# DRS2 (Phospholipid-transporting ATPase DRS2) in Saccharomyces cerevisiae

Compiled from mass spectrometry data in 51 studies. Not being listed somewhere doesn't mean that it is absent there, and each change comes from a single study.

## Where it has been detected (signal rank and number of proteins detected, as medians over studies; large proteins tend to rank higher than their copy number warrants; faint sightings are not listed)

* cultured cells: rank 1800 of 3800 (40 studies, middle half 1500 to 2300)

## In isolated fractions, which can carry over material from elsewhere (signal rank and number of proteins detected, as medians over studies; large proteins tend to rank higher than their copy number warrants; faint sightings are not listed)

* cultured cells, ER membranes, Elo3 immunoisolation: rank 120 of 2100 (1 study)
* cultured cells, carbonate-washed membranes: rank 150 of 2900 (1 study)
* cultured cells, ER membranes, Rtn1 immunoisolation: rank 210 of 1600 (1 study)
* cultured cells, 24,000 g pellet: rank 320 of 3400 (1 study)
* cultured cells, insoluble fraction: rank 340 of 3300 (1 study)
* cultured cells, 12,000 g pellet: rank 380 of 3600 (1 study)
* cultured cells, crude membranes: rank 470 of 3500 (1 study)
* cultured cells, vacuolar membrane: rank 460 of 2600 (1 study)
* cultured cells, 78,000 g pellet: rank 580 of 2800 (1 study)
* cultured cells, nucleus: rank 660 of 3400 (1 study)
* cultured cells, 6,000 g pellet: rank 860 of 4000 (1 study)

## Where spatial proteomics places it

* Golgi apparatus: yeast cells
* golgi apparatus: yeast cells

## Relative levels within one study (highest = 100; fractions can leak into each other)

* fractions of cultured cells: ER membranes, Rtn1 immunoisolation 100, carbonate-washed membranes 62, crude membranes 26, whole 10
* fractions of cultured cells: 24,000 g pellet 100, 12,000 g pellet 79, 6,000 g pellet 40, 78,000 g pellet 37, down to 3,000 g pellet 27

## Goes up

* 42 °C for 30 min vs 25 °C, in soluble fraction of Saccharomyces cerevisiae cultures: 21-fold (n=6)
* 37 °C vs 23 °C in wild type, in mitochondria isolated from Saccharomyces cerevisiae YPH499 cells: 1.9-fold (n=4)
* vps1 deletion vs wild type, in vacuoles isolated from Saccharomyces cerevisiae cells: 2.5-fold (n=3)

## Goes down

* 42 °C for 60 min vs 25 °C, Hsf1-depleted Msn2/4-deleted cells, in Saccharomyces cerevisiae cells: 2.1-fold (n=3)
* desiccated and rehydrated soluble fraction vs total lysate, in clarified lysate of Saccharomyces cerevisiae BY4742 cells from log-phase culture: 1.7-fold (n=3)

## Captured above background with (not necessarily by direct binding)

* Hsp78-GFP pull-down vs control pull-down, in anti-GFP pull-downs from Saccharomyces cerevisiae cells grown in galactose medium: quantified only in WT Hsp78-GFP (n=4)
* ALFA-tagged Lcb1 lacking transmembrane helix 1 pull-down vs untagged control pull-down, in anti-ALFA pull-downs from Saccharomyces cerevisiae cells: 3.1-fold (n=3)

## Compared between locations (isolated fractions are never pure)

* Elo3-isolated ER membranes vs whole cell lysate, in Saccharomyces cerevisiae cells expressing Elo3 bait grown in SCD complete medium: 16-fold higher (n=3)
* Rtn1-isolated ER membranes vs whole cell lysate, in Saccharomyces cerevisiae cells expressing Rtn1 bait grown in SCD complete medium: 14-fold higher (n=3)

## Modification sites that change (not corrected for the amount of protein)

* S102 phosphorylation (P39524): starvation vs exponential growth, in Saccharomyces cerevisiae BY4741 cells: 5.7-fold lower (n=2)
* S1346 phosphorylation (P39524): nitrogen starvation vs exponential growth, wild type, in Saccharomyces cerevisiae wild-type cells grown in synthetic dextrose complete medium: 1.9-fold higher (n=6)